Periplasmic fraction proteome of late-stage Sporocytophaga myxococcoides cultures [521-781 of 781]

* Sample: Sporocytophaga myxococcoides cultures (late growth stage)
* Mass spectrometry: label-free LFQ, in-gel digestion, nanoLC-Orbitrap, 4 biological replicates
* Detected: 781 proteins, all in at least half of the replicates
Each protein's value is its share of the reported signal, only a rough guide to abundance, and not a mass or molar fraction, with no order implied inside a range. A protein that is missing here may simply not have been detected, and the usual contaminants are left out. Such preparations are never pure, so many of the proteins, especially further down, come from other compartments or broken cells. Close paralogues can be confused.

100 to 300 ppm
* alaS, Alanine--tRNA ligase
* ettA, Energy-dependent translational throttle protein EttA
* ftsY, Signal recognition particle receptor FtsY
* glmS, Glutamine--fructose-6-phosphate aminotransferase [isomerizing]
* hemH, Ferrochelatase
* leuS, Leucine--tRNA ligase
* ligA, DNA ligase
* murA, UDP-N-acetylglucosamine 1-carboxyvinyltransferase
* MYP_1023, AsnC family transcriptional regulator
* MYP_1045, Glucose sorbosone dehydrogenase
* MYP_1091, RNA polymerase sigma54 factor
* MYP_111, Zinc protease
* MYP_1124, Rrf2 family transcriptional regulator
* MYP_1132, L-glutamate gamma-semialdehyde dehydrogenase
* MYP_1187, DNA polymerase IV
* MYP_1229, Peptidase M28 domain-containing protein
* MYP_1242, Peptidase M16 domain protein
* MYP_1295, Protein involved in gliding motility RemB
* MYP_1307, DUF5050 domain-containing protein
* MYP_1441, 3-dehydroquinate synthase
* MYP_1664, Anti-sigma regulatory factor
* MYP_1669, Uncharacterized protein
* MYP_1747, Dipeptidyl aminopeptidase/acylaminoacyl peptidase
* MYP_1774, Uncharacterized protein
* MYP_1799, DUF4783 domain-containing protein
* MYP_1807, Magnesium chelatase subunit ChlI
* MYP_1829, Phosphoglucosamine mutase
* MYP_1914, Lipid-binding protein
* MYP_1918, Branched-chain amino acid ABC transporter periplasmic protein
* MYP_2000, SPOR domain-containing protein
* MYP_2020, Phosphate ABC transporter ATP-binding protein
* MYP_2026, Cyclohex-1-ene-1-carbonyl-CoA dehydrogenase
* MYP_2122, Sugar kinase
* MYP_2248, Peptidase M20 dimerisation domain-containing protein
* MYP_2249, DUF1573 domain-containing protein
* MYP_2275, Probable cysteine desulfurase
* MYP_23, Methylcrotonoyl-CoA carboxylase
* MYP_2306, Heat shock and oxidative stress RNA polymerase sigma-E factor
* MYP_2331, FOG protein containing PKD repeat
* MYP_2436, DUF4136 domain-containing protein
* MYP_2499, Glycosyl transferase family 3 N-terminal domain-containing protein
* MYP_2570, Protease
* MYP_260, HTH cro/C1-type domain-containing protein
* MYP_2629, KWG repeat-containing protein
* MYP_267, Gliding motility-like protein
* MYP_2683, Carbonic anhydrase
* MYP_2731, histidine kinase
* MYP_2936, Long-chain-fatty-acid--CoA ligase
* MYP_3124, DUF2911 domain-containing protein
* MYP_3126, cysteine desulfurase
* MYP_3180, Uncharacterized protein
* MYP_330, starch synthase
* MYP_3347, Extradiol dioxygenase
* MYP_3388, Uncharacterized protein
* MYP_3411, Membrane protein
* MYP_3412, DNA-binding protein
* MYP_3416, Ig-like domain-containing protein
* MYP_3417, Bacteroidetes-specific membrane protein
* MYP_3522, DNA topoisomerase (ATP-hydrolyzing)
* MYP_3553, Conserved hypothetical phage tail region protein
* MYP_3555, Contractile injection system tube protein N-terminal domain-containing protein
* MYP_3706, DUF5723 domain-containing protein
* MYP_3756, Arylsulfatase
* MYP_3901, Glutathione peroxidase
* MYP_3939, Uncharacterized protein
* MYP_3959, Dehydrogenase
* MYP_4024, Oxidoreductase
* MYP_4136, Uncharacterized protein
* MYP_4145, Thioredoxin
* MYP_4158, Guanylate kinase
* MYP_4185, Methyltransferase domain-containing protein
* MYP_4189, TPR repeat-containing protein
* MYP_4199, methylmalonyl-CoA mutase
* MYP_4246, Succinate-semialdehyde dehydrogenase
* MYP_4328, Shikimate dehydrogenase substrate binding domain protein
* MYP_434, RND transporter
* MYP_4349, Beta-glucanase
* MYP_458, Endoglucanase
* MYP_461, HAMP domain-containing protein
* MYP_4640, MFS transporter
* MYP_4746, Cytochrome c oxidase subunit I
* MYP_4750, DUF3341 domain-containing protein
* MYP_4812, NAD-dependent epimerase/dehydratase domain-containing protein
* MYP_4846, WD-40-like repeat-containing protein
* MYP_4943, Outer membrane protein beta-barrel domain-containing protein
* MYP_535, Porin
* MYP_547, IMP dehydrogenase
* MYP_554, 3-oxoacyl-[acyl-carrier-protein] synthase 2
* MYP_558, AAA domain-containing protein
* MYP_576, Polyphosphate kinase
* MYP_58, Nucleotide-binding protein
* MYP_621, DNA polymerase III subunit epsilon
* MYP_67, DUF6089 domain-containing protein
* MYP_735, NADH-quinone oxidoreductase subunit F
* MYP_797, Phosphohistidine phosphatase
* MYP_804, Prephenate dehydrogenase
* MYP_902, Formiminoglutamase-like protein
* MYP_906, ATPase AAA
* MYP_919, histidine kinase
* MYP_991, Serine protease
* pheT, Phenylalanine--tRNA ligase beta subunit
* proC, Pyrroline-5-carboxylate reductase
* pyrF, Orotidine 5'-phosphate decarboxylase
* recA, Protein RecA
* rpsP, Small ribosomal subunit protein bS16
* secE, Protein translocase subunit SecE

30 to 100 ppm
* atpB, ATP synthase subunit a
* cas9, CRISPR-associated endonuclease Cas9
* clpX, ATP-dependent Clp protease ATP-binding subunit ClpX
* cmk, Cytidylate kinase
* der, GTPase Der
* dnaX, DNA polymerase III subunit gamma/tau
* greA, Transcription elongation factor GreA
* hisA, 1-(5-phosphoribosyl)-5-[(5-phosphoribosylamino)methylideneamino] imidazole-4-carboxamide isomerase
* hisD, Histidinol dehydrogenase
* hslU, ATP-dependent protease ATPase subunit HslU
* ispG, 4-hydroxy-3-methylbut-2-en-1-yl diphosphate synthase (flavodoxin)
* kdsB, 3-deoxy-manno-octulosonate cytidylyltransferase
* kynU, Kynureninase
* murG, UDP-N-acetylglucosamine--N-acetylmuramyl-(pentapeptide) pyrophosphoryl-undecaprenol N-acetylglucosamine transferase
* MYP_1033, Uncharacterized protein
* MYP_1057, DUF72 domain-containing protein
* MYP_11, GH3 auxin-responsive promoter
* MYP_1177, N-acetyltransferase domain-containing protein
* MYP_1226, Amidohydrolase
* MYP_1263, Uncharacterized protein
* MYP_1426, DEAD/DEAH box helicase
* MYP_151, Nitrite reductase
* MYP_1514, EF-hand domain-containing protein
* MYP_1552, Glyceraldehyde-3-phosphate dehydrogenase
* MYP_159, Bacteroidetes-specific putative membrane protein
* MYP_1590, Esterase/lipase
* MYP_1626, PKD domain-containing protein
* MYP_1643, Gliding motility protein
* MYP_1649, UvrABC system protein A
* MYP_1794, cellulase
* MYP_1797, YcxB-like C-terminal domain-containing protein
* MYP_1883, Alanine racemase
* MYP_1940, Outer membrane protein beta-barrel domain-containing protein
* MYP_20, LPS-assembly protein LptD central domain-containing protein
* MYP_2021, Phosphate-specific transport system accessory protein PhoU
* MYP_2024, Geranylgeranylglyceryl phosphate synthase
* MYP_2041, Saccharopine dehydrogenase [NAD(+), L-lysine-forming]
* MYP_2146, Alanine dehydrogenase
* MYP_2196, Cytosol aminopeptidase domain-containing protein
* MYP_2335, Chromosome partitioning protein ParB
* MYP_2369, Secretion system C-terminal sorting domain-containing protein
* MYP_2495, Lipopolysaccharide biosynthesis protein
* MYP_2502, OmpA-like domain-containing protein
* MYP_2622, Mandelate racemase/muconate lactonizing enzyme C-terminal domain-containing protein
* MYP_2658, Glutathione peroxidase
* MYP_2715, Lipoprotein
* MYP_2836, Uncharacterized protein
* MYP_2912, Bacteroidetes-specific membrane protein
* MYP_3107, Secretion system C-terminal sorting domain-containing protein
* MYP_3131, Alpha,alpha-trehalose-phosphate synthase
* MYP_3156, Uncharacterized protein
* MYP_3171, histidine kinase
* MYP_319, Transcriptional regulator
* MYP_3448, Uncharacterized protein
* MYP_3472, Uncharacterized protein
* MYP_3525, DNA topoisomerase IV subunit A
* MYP_3548, chitinase
* MYP_3589, Uncharacterized protein
* MYP_3602, Uncharacterized protein
* MYP_3661, Uncharacterized protein
* MYP_3662, 23S rRNA (Uracil-5-)-methyltransferase RumA
* MYP_3667, Uncharacterized protein
* MYP_3690, Alpha,alpha-trehalose-phosphate synthase
* MYP_3727, Short-chain dehydrogenase
* MYP_38, D-alpha,beta-D-heptose 7-phosphate 1-kinase
* MYP_3811, Endoglucanase
* MYP_3835, Thioredoxin domain-containing protein
* MYP_3932, ABC transporter ATP-binding protein
* MYP_3993, Pas/pac sensor protein
* MYP_4033, Biopolymer transporter ExbD
* MYP_4039, Transcriptional regulator MntR
* MYP_4152, ABC transporter
* MYP_4179, Phenylalanine 4-monooxygenase
* MYP_4190, DNA-directed RNA polymerase subunit omega
* MYP_4192, DUF4835 domain-containing protein
* MYP_4204, Aminoglycoside phosphotransferase domain-containing protein
* MYP_4205, Glutamine synthetase
* MYP_4226, Carbonic anhydrase 2
* MYP_4265, Beta-ACP synthase
* MYP_4281, LysM repeat-containing protein
* MYP_4387, SiaC family regulatory phosphoprotein domain-containing protein
* MYP_4389, Lipoprotein
* MYP_4414, Amidinotransferase
* MYP_4528, ABC transporter ATP-binding protein
* MYP_4641, Cell division trigger factor
* MYP_4841, AB hydrolase-1 domain-containing protein
* MYP_4927, Thioesterase superfamily protein
* MYP_4955, aspartate kinase
* MYP_571, AB hydrolase-1 domain-containing protein
* MYP_578, Flavoprotein
* MYP_69, Chalcone isomerase domain-containing protein
* MYP_734, NADH dehydrogenase subunit G
* MYP_756, DUF4468 domain-containing protein
* MYP_763, NTE family protein rssA
* MYP_801, S1 RNA-binding domain-containing protein
* MYP_806, Uncharacterized protein
* MYP_914, UvrABC system protein A
* nuoH, NADH-quinone oxidoreductase subunit H
* panB, 3-methyl-2-oxobutanoate hydroxymethyltransferase
* pheS, Phenylalanine--tRNA ligase alpha subunit
* purE, N5-carboxyaminoimidazole ribonucleotide mutase
* rplM, Large ribosomal subunit protein uL13
* rplW, Large ribosomal subunit protein uL23
* rpsH, Small ribosomal subunit protein uS8
* rpsK, Small ribosomal subunit protein uS11
* ruvA, Holliday junction branch migration complex subunit RuvA
* thiC, Phosphomethylpyrimidine synthase
* trpD, Anthranilate phosphoribosyltransferase
* tyrS, Tyrosine--tRNA ligase

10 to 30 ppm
* cysC, Adenylyl-sulfate kinase
* hisI, Histidine biosynthesis bifunctional protein HisIE
* mutS, DNA mismatch repair protein MutS
* MYP_1359, Glycosyltransferase
* MYP_14, LysM domain-containing protein
* MYP_1627, Bacteroidetes-specific membrane protein
* MYP_1727, Outer membrane protein beta-barrel domain-containing protein
* MYP_1801, Porin
* MYP_1957, Peroxiredoxin osmC
* MYP_2327, Cell division ATP-binding protein FtsE
* MYP_2393, Bacteroidetes-specific putative membrane protein
* MYP_2461, Uncharacterized protein
* MYP_2473, Putative periplasmic serine endoprotease DegP-like
* MYP_2474, Oxidoreductase
* MYP_253, Saccharopine dehydrogenase
* MYP_2690, Glycosyl transferase
* MYP_2849, Outer membrane cobalamin receptor protein
* MYP_2852, Luciferase-like monooxygenase
* MYP_3534, IgGFc-binding protein N-terminal domain-containing protein
* MYP_3549, Pvc16 N-terminal domain-containing protein
* MYP_3586, Collagenase
* MYP_3694, Hydrolase
* MYP_3941, Putative acetyl transferase
* MYP_4388, ABC transporter domain-containing protein
* MYP_4501, Phytoene synthase
* MYP_4735, Phosphonate ABC transporter ATP-binding protein
* MYP_4884, Methyl-accepting chemotaxis protein
* MYP_55, Lauroyl/myristoyl acyltransferase
* MYP_557, Putative transmembrane glycosyltransferase
* MYP_742, Transport protein
* MYP_820, Aminotransferase class I and II
* MYP_964, Peptidase M28 domain-containing protein
* ribBA, Riboflavin biosynthesis protein RibBA
* surE, 5'-nucleotidase SurE
* uppP, Undecaprenyl-diphosphatase

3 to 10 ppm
* groES, Co-chaperonin GroES
* msrA, Peptide methionine sulfoxide reductase MsrA
* MYP_2139, Smr protein/MutS2
* MYP_220, Agmatine deiminase
* MYP_2269, Ketoreductase domain-containing protein
* MYP_2497, Response regulator receiver protein
* MYP_3558, IraD/Gp25-like domain-containing protein
* MYP_4275, YegS BmrU family lipid kinase
* rpmB, Large ribosomal subunit protein bL28
* rpmC, Large ribosomal subunit protein uL29
* rpmE2, Large ribosomal subunit protein bL31B